# ECHS1 – Enoyl-CoA hydratase, short chain 1, Oryctolagus cuniculus

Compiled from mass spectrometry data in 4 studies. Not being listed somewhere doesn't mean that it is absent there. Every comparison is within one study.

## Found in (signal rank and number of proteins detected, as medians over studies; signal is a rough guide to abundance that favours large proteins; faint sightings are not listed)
liver: no. 48 of 800 (3 studies, 39 to 110)
liver (Oryctolagus cuniculus with Rabbit haemorrhagic disease virus): no. 80 of 1200 (1 study)
heart left ventricle: no. 160 of 4300 (1 study)